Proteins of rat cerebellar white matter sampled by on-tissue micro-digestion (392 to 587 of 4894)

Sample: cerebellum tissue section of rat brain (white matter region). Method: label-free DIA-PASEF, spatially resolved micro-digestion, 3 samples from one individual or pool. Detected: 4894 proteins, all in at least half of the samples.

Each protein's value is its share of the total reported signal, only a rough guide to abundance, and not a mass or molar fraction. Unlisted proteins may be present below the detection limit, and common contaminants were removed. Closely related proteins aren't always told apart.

Spliceosome RNA helicase Ddx39b (Ddx39b) [Q63413]: 0.041%; Cox6b1 [A0A8I6A8X0]: 0.041%; Putative hydrolase DDAH2 (Ddah2) [Q6MG60]: 0.041%; Histone H4 (H4c2) [P62804]: 0.041%; Ubiquitin thioesterase OTUB1 (Otub1) [B2RYG6]: 0.04%; Mitochondrial 2-oxoglutarate/malate carrier protein (Slc25a11) [P97700]: 0.04%; Alpha-crystallin B chain (Cryab) [P23928]: 0.04%; Kinesin heavy chain isoform 5C (Kif5c) [P56536]: 0.04%; Hippocalcin-like protein 1 (Hpcal1) [P62749]: 0.04%; T-complex protein 1 subunit delta (Cct4) [Q7TPB1]: 0.04%; Synaptic vesicle glycoprotein 2A (Sv2a) [Q02563]: 0.04%; Mitogen-activated protein kinase 3 (Mapk3) [P21708]: 0.04%; Eukaryotic translation initiation factor 5A-1 (Eif5a) [Q3T1J1]: 0.04%; Fatty acid-binding protein, heart (Fabp3) [P07483]: 0.039%; Elongation factor 1-alpha 1 (Eef1a1) [P62630]: 0.039%; NADH dehydrogenase [ubiquinone] 1 alpha subcomplex subunit 8 (Ndufa8) [A0A0G2JVL6]: 0.039%; Prelamin-A/C (Lmna) [P48679]: 0.039%; T-complex protein 1 subunit beta (Cct2) [Q5XIM9]: 0.039%; Alcohol dehydrogenase class-3 (Adh5) [P12711]: 0.038%; Long-chain-fatty-acid--CoA ligase 6 (Acsl6) [P33124]: 0.038%; Vacuolar protein sorting-associated protein 35 (Vps35) [A6KDF0]: 0.038%; Propionyl-CoA carboxylase beta chain, mitochondrial (Pccb) [P07633]: 0.038%; Oligodendrocyte-myelin glycoprotein (Omg) [A6HH87]: 0.038%.
Ermin (Ermn) [Q5RJL0]: 0.038%; Coiled-coil-helix-coiled-coil-helix domain containing 3 (Chchd3) [A0A8I6AD55]: 0.037%; NADH dehydrogenase [ubiquinone] 1 alpha subcomplex subunit 6 (Ndufa6) [A6HT69]: 0.037%; Heterogeneous nuclear ribonucleoprotein H (Hnrnph1) [Q8VHV7]: 0.037%; Tenascin-R (Tnr) [Q05546]: 0.037%; Beta-adducin (Add2) [Q05764]: 0.037%; Tubulin polymerization-promoting protein family member 3 (Tppp3) [Q5PPN5]: 0.037%; Mitochondrial proton/calcium exchanger protein (Letm1) [Q5XIN6]: 0.037%; Hsc70-interacting protein (St13) [P50503]: 0.037%; Ankyrin-3 (Ank3) [O70511]: 0.037%; Importin subunit beta-1 (Kpnb1) [P52296]: 0.037%; Ras-related protein Rab-11B (Rab11b) [O35509]: 0.036%; Septin-2 (Septin2) [Q91Y81]: 0.036%; General vesicular transport factor p115 (Uso1) [P41542]: 0.036%; Serine/arginine-rich splicing factor 5 (Srsf5) [Q09167]: 0.036%; cAMP-dependent protein kinase type I-alpha regulatory subunit (Prkar1a) [P09456]: 0.036%; Protein FAM107B (Fam107b) [Q5U4F3]: 0.036%; Succinate dehydrogenase [ubiquinone] iron-sulfur subunit, mitochondrial (Sdhb) [P21913]: 0.036%; Neuronal-specific septin-3 (Septin3) [Q9WU34]: 0.036%; C-1-tetrahydrofolate synthase, cytoplasmic (Mthfd1) [P27653]: 0.036%; Alanine--tRNA ligase, cytoplasmic (Aars1) [P50475]: 0.036%; AP2-associated protein kinase 1 (Aak1) [P0C1X8]: 0.036%; Aldehyde dehydrogenase, mitochondrial (Aldh2) [P11884]: 0.036%.
Histone H2B (ENSRNOG00000066901) [A0A8I6A2W1]: 0.036%; Neurochondrin (Ncdn) [O35095]: 0.036%; Alpha globin (Hba-a3) [A0A9K3Y8D0]: 0.036%; Plastin-3 (Pls3) [Q63598]: 0.035%; Nuclear transport factor 2 (Nutf2) [P61972]: 0.035%; Plasma membrane calcium-transporting ATPase 3 (Atp2b3) [Q64568]: 0.035%; ADAM metallopeptidase domain 22 (Sri) [A0A8I5Y9M9]: 0.035%; Mitochondrial glutamate carrier 1 (Slc25a22) [A0A0G2K5L2]: 0.035%; Acidic leucine-rich nuclear phosphoprotein 32 family member A (Anp32a) [P49911]: 0.035%; Trifunctional enzyme subunit beta, mitochondrial (Hadhb) [Q60587]: 0.035%; Adenylyl cyclase-associated protein 1 (Cap1) [Q08163]: 0.035%; Latexin (Lxn) [Q64361]: 0.035%; Angiotensinogen (Agt) [P01015]: 0.035%; Novel acetylcholine receptor chaperone (Tmem35a) [Q6JAM9]: 0.035%; Ras-related protein Rab-2A (Rab2a) [P05712]: 0.035%; Rap1 GTPase-GDP dissociation stimulator 1 (Rap1gds1) [A0A0G2K1D2]: 0.035%; Ubiquitin C like 1 (Ubcl1) [A0A8I6A1Y5]: 0.035%; Tubulin beta-2B chain (Tubb2b) [Q3KRE8]: 0.034%; Alpha-1-macroglobulin (A1m) [Q63041]: 0.034%; FERM, ARHGEF and pleckstrin domain-containing protein 1 (Farp1) [F1LYQ8]: 0.034%; Dynamin-3 (Dnm3) [Q08877]: 0.034%; Beta-soluble NSF attachment protein (Napb) [P85969]: 0.034%; RCG44686, isoform CRA_a (Kgd4) [A6I5A6]: 0.034%.
Protein-L-isoaspartate(D-aspartate) O-methyltransferase (Pcmt1) [P22062]: 0.034%; Protein phosphatase 1 regulatory subunit 7 (Ppp1r7) [Q5HZV9]: 0.034%; RCG31867 (Endod1) [A6JN89]: 0.034%; T-complex protein 1 subunit epsilon (Cct5) [Q68FQ0]: 0.034%; Mitochondrial carrier homolog 2 (Mtch2) [A0A0E3DAF7]: 0.034%; V-type proton ATPase subunit C 1 (Atp6v1c1) [Q5FVI6]: 0.034%; Complement C3 (C3) [P01026]: 0.034%; NADH dehydrogenase [ubiquinone] 1 alpha subcomplex subunit 7 (Ndufa7) [A9UMV9]: 0.034%; Protein disulfide-isomerase A6 (Pdia6) [Q63081]: 0.033%; Serine/threonine-protein phosphatase 2B catalytic subunit beta isoform (Ppp3cb) [P20651]: 0.033%; Neuronal membrane glycoprotein M6-a (Gpm6a) [Q812E9]: 0.033%; Phosphoglucomutase-1 (Pgm1) [P38652]: 0.033%; NSFL1 cofactor p47 (Nsfl1c) [O35987]: 0.033%; Solute carrier family 2, facilitated glucose transporter member 1 (Slc2a1) [P11167]: 0.033%; Protein NDRG3 (Ndrg3) [Q6AYR2]: 0.033%; Paralemmin-1 (Palm) [Q920Q0]: 0.033%; Septin-5 (Septin5) [Q9JJM9]: 0.033%; Glutathione S-transferase Mu 7 (Gstm7) [P08009]: 0.033%; Glutathione S-transferase theta-2 (Gstt2) [P30713]: 0.032%; NADP-dependent malic enzyme (Me1) [P13697]: 0.032%; Glutamine amidotransferase class 1 domain containing 3A (Gatd3a) [A0A8L2Q046]: 0.032%; Cystatin-B (Cstb) [P01041]: 0.032%; NADH dehydrogenase [ubiquinone] flavoprotein 1, mitochondrial (Ndufv1) [A0A8I6ALF5]: 0.032%.
Serine/threonine-protein phosphatase PP1-beta catalytic subunit (Ppp1cb) [P62142]: 0.032%; Small ribosomal subunit protein eS25 (Rps25) [P62853]: 0.032%; Heterogeneous nuclear ribonucleoprotein A1 (Hnrnpa1) [P04256]: 0.032%; Sodium/potassium-transporting ATPase subunit alpha-4 (Atp1a4) [Q64541]: 0.032%; GTP-binding nuclear protein Ran (Ran) [P62828]: 0.032%; Core histone macro-H2A.1 (Macroh2a1) [Q02874]: 0.032%; Poly(A) binding protein, cytoplasmic 1-like 2A (Pabpc1l2b) [A0A8I5ZSJ2]: 0.031%; NADH dehydrogenase [ubiquinone] iron-sulfur protein 4, mitochondrial (Ndufs4) [Q5XIF3]: 0.031%; Glutaredoxin-3 (Glrx3) [Q9JLZ1]: 0.031%; Tyrosine-protein phosphatase non-receptor type 11 (Ptpn11) [P41499]: 0.031%; Protein-S-isoprenylcysteine O-methyltransferase (Icmt) [Q9WVM4]: 0.031%; Purine nucleoside phosphorylase (Pnp) [P85973]: 0.031%; Plasma membrane calcium-transporting ATPase 1 (Atp2b1) [P11505]: 0.031%; Secernin-1 (Scrn1) [Q6AY84]: 0.031%; Alpha-soluble NSF attachment protein (Napa) [P54921]: 0.031%; Glyoxalase domain-containing protein 4 (Glod4) [Q5I0D1]: 0.031%; Succinate--CoA ligase [ADP/GDP-forming] subunit alpha, mitochondrial (Suclg1) [P13086]: 0.031%; Protein phosphatase 1 regulatory subunit 1B (Ppp1r1b) [Q6J4I0]: 0.031%; Homer protein homolog 3 (Homer3) [Q9Z2X5]: 0.031%; Tryptophan--tRNA ligase, cytoplasmic (Wars1) [Q6P7B0]: 0.03%; Alpha-synuclein (Snca) [P37377]: 0.03%; Succinyl-CoA:3-ketoacid coenzyme A transferase 1, mitochondrial (Oxct1) [B2GV06]: 0.03%; Ras-related protein Rab-3A (Rab3a) [P63012]: 0.03%.
Fatty acid-binding protein, brain (Fabp7) [P55051]: 0.03%; Contactin-associated protein 1 (Cntnap1) [P97846]: 0.03%; Cytoplasmic dynein 1 light intermediate chain 2 (Dync1li2) [Q62698]: 0.03%; NADH dehydrogenase [ubiquinone] 1 alpha subcomplex subunit 9, mitochondrial (Ndufa9) [Q5BK63]: 0.03%; Isocitrate dehydrogenase [NAD] subunit gamma 1, mitochondrial (Idh3g) [P41565]: 0.03%; Ubiquitin-conjugating enzyme E2 D3 (Ube2d3) [P61078]: 0.03%; ATP-citrate synthase (Acly) [P16638]: 0.03%; NADH dehydrogenase [ubiquinone] iron-sulfur protein 7, mitochondrial (Ndufs7) [A0A8I6B2Z5]: 0.03%; ATP synthase F(0) complex subunit k, mitochondrial (Atp5mk) [Q9JJW3]: 0.029%; Actin-related protein 2/3 complex subunit 2 (Arpc2) [P85970]: 0.029%; Prostaglandin reductase 2 (Ptgr2) [Q5BK81]: 0.029%; T-complex protein 1 subunit eta (Cct7) [A6IAS3]: 0.029%; Dihydrolipoamide acetyltransferase component of pyruvate dehydrogenase complex (Pdhx) [A0A0G2JZH8]: 0.029%; EF-hand domain-containing protein D2 (Efhd2) [Q4FZY0]: 0.029%; Actin, gamma-enteric smooth muscle (Actg2) [P63269]: 0.029%; ATP synthase F(0) complex subunit g, mitochondrial (Atp5mg) [Q6PDU7]: 0.029%; Protein-arginine deiminase type-2 (Padi2) [P20717]: 0.029%; AP-1 complex subunit beta-1 (Ap1b1) [P52303]: 0.028%; COP9 signalosome complex subunit 4 (Cops4) [Q68FS2]: 0.028%; Heterogeneous nuclear ribonucleoprotein C (Hnrnpc) [G3V9R8]: 0.028%; 1,4-alpha-glucan-branching enzyme (Gbe1) [A6K4X8]: 0.028%; Glutathione S-transferase P (Gstp1) [P04906]: 0.028%; Actin-related protein 2/3 complex subunit 3 (Arpc3) [A0A8I5ZU90]: 0.028%.
ATPase Get3 (Get3) [G3V9T7]: 0.028%; Band 4.1-like protein 1 (Epb41l1) [Q9WTP0]: 0.028%; Programmed cell death protein 5 (Pdcd5) [A6JAC3]: 0.028%; Ankyrin 1 (Ank1) [A0A8I5ZJ94]: 0.028%; Inositol polyphosphate 1-phosphatase (Inpp1) [A0A8I6ALU7]: 0.028%; Amino acid transporter (Slc1a4) [A0A0F7R5I4]: 0.028%; Mitochondrial import receptor subunit TOM70 (Tomm70) [Q75Q39]: 0.028%; Trifunctional enzyme subunit alpha, mitochondrial (Hadha) [Q64428]: 0.028%; Neurofascin (Nfasc) [P97685]: 0.028%; Calnexin (Canx) [P35565]: 0.028%; V-type proton ATPase subunit F (Atp6v1f) [P50408]: 0.028%; Heterogeneous nuclear ribonucleoprotein M (Hnrnpm) [Q62826]: 0.027%; Sterol carrier protein 2 (Scp2) [P11915]: 0.027%; NADH dehydrogenase [ubiquinone] 1 beta subcomplex subunit 4 (Ndufb4) [F1LPG5]: 0.027%; Immunoglobulin superfamily member 8 (Igsf8) [A0A8I6ANQ3]: 0.027%; Enoyl-CoA delta isomerase 2 (Eci2) [Q5XIC0]: 0.027%; V-type proton ATPase subunit D (Atp6v1d) [A0A8I6A161]: 0.027%; C-terminal-binding protein 1 (Ctbp1) [Q9Z2F5]: 0.027%; Splicing factor proline/glutamine rich (Polypyrimidine tract binding protein associated) (Sfpq) [Q4KM71]: 0.027%; Ras-related protein Rab-7a (Rab7a) [P09527]: 0.027%; Poly(rC) binding protein 1 (Pcbp1) [A0A8I6AH91]: 0.026%; 26S proteasome regulatory subunit 8 (Psmc5) [P62198]: 0.026%; Glucosidase 2 subunit beta (Prkcsh) [A0A8I6ADW9]: 0.026%.
Cytoplasmic FMR1-interacting protein (Cyfip2) [A0A0G2JT63]: 0.026%; ATP8 [Q5UAJ5]: 0.026%; Bifunctional purine biosynthesis protein ATIC (Atic) [O35567]: 0.026%; Brevican core protein (Bcan) [P55068]: 0.026%; Moesin (Msn) [O35763]: 0.026%; Isochorismatase domain-containing protein 1 (Isoc1) [Q6I7R3]: 0.026%; Heterogeneous nuclear ribonucleoprotein A/B (Hnrnpab) [A0A8J8XXQ6]: 0.026%; Heterochromatin protein 1-binding protein 3 (Hp1bp3) [Q6P747]: 0.026%; Sideroflexin-3 (Sfxn3) [Q9JHY2]: 0.026%; ATP-dependent RNA helicase DDX1 (Ddx1) [Q641Y8]: 0.026%; 28 kDa heat- and acid-stable phosphoprotein (Pdap1) [Q62785]: 0.026%; Clathrin light chain B (Cltb) [P08082]: 0.026%; Sodium- and chloride-dependent GABA transporter 1 (Slc6a1) [P23978]: 0.026%; Peptidyl-prolyl cis-trans isomerase FKBP4 (Fkbp4) [Q9QVC8]: 0.026%; F-actin-capping protein subunit beta (Capzb) [Q5XI32]: 0.025%; Microtubule-actin cross-linking factor 1 (Macf1) [D3ZHV2]: 0.025%; Echinoderm microtubule-associated protein-like 1 (Eml1) [Q4V8C3]: 0.025%; Cell adhesion molecule 3 (Cadm3) [Q1WIM3]: 0.025%; Cytoplasmic dynein 1 light intermediate chain 1 (Dync1li1) [Q9QXU8]: 0.025%; Auxilin (Dnajc6) [A0A0G2JY26]: 0.025%; Thioredoxin-dependent peroxide reductase, mitochondrial (Prdx3) [Q9Z0V6]: 0.025%; Large ribosomal subunit protein uL10 (Rplp0) [P19945]: 0.025%; Dual specificity mitogen-activated protein kinase kinase 4 (Map2k4) [F1LP57]: 0.025%.
Phytanoyl-CoA hydroxylase-interacting protein (Phyhip) [Q568Z9]: 0.025%; Glycogen debranching enzyme (Agl) [A6HVA9]: 0.025%; Cytoplasmic dynein 1 intermediate chain 1 (Dync1i1) [Q63100]: 0.025%; Vesicle-associated membrane protein-associated protein B (Vapb) [Q9Z269]: 0.025%; Long-chain-fatty-acid--CoA ligase ACSBG1 (Acsbg1) [Q924N5]: 0.025%; Tubulin-folding cofactor B (Tbcb) [A0JMZ5]: 0.025%; Ras-related protein Rab-18 (Rab18) [Q5EB77]: 0.025%; Alpha-2-HS-glycoprotein (Ahsg) [P24090]: 0.025%; Large ribosomal subunit protein eL8 (Rpl7a) [P62425]: 0.025%; Calcium-dependent secretion activator 1 (Cadps) [Q62717]: 0.025%; Leucine-rich repeat LGI family, member 3 (Predicted), isoform CRA_b (Lgi3) [A6HTL0]: 0.024%; Transketolase (Tkt) [P50137]: 0.024%.